T12E18_90 – AT3g54400/T12E18_90 in Arabidopsis thaliana

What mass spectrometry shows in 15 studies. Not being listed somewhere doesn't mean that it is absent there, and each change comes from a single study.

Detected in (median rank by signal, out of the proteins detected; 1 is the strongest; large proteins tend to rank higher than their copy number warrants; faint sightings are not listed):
seed; #280 of 4600 (2 studies, 220 to 340)
leaf; #430 of 1500 (8 studies, middle half 380 to 480)
mature pollen; #1200 of 3700 (1 study)
rosette; #1100 of 1600 (1 study)

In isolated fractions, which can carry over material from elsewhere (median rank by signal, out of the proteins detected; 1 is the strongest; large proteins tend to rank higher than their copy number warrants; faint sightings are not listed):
leaf apoplast, apoplastic fluid (Arabidopsis thaliana with Albugo laibachii); #8 of 2000 (1 study)
leaf apoplast, apoplastic fluid; #14 of 1800 (1 study)
leaf apoplast, apoplastic fluid (Arabidopsis thaliana with Albugo candida); #23 of 2000 (1 study)
seed, polysomes; #190 of 5300 (1 study)
seed, monosomes; #370 of 6300 (1 study)

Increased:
72 h vs 48 h after imbibition, in seeds of Arabidopsis thaliana Col-0: 2x (n=3)
Cvi-0 vs Col-0, imbibed seeds, monosomal fraction, in seeds of Arabidopsis thaliana accession Cvi-0 vs seeds of Arabidopsis thaliana accession Col-0: 2.4x (n=3)
100 mM NaCl vs no added NaCl, in culture medium of Arabidopsis thaliana seedlings co-cultivated with Trichoderma harzianum CBS 226.95 in liquid PNM medium: 270x (n=3)

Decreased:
48 h vs 26 h after imbibition, in seeds of Arabidopsis thaliana Col-0: 1.7x (n=3)

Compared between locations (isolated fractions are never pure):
purified trichomes vs trichome-depleted leaf, in Arabidopsis thaliana: 7.6x lower (n=4)